**TG 22:6_42:10**

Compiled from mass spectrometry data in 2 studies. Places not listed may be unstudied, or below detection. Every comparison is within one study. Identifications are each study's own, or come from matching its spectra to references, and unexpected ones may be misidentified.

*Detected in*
* liver (Mus musculus); 1 study
* liver tumor (Mus musculus); 1 study

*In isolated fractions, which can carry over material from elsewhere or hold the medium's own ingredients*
* SH-SY5Y cells, endolysosomes (Homo sapiens); 1 study

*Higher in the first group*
* high fat diet vs control diet, both PBS injected — liver of adult male C57BL/6N mice — 5.3x (n=4)
* tumor vs adjacent liver, high fat diet with diethylnitrosamine — hepatocellular carcinoma tumor tissue of adult male C57BL/6N mice vs liver of adult male C57BL/6N mice — 4.9x (n=4)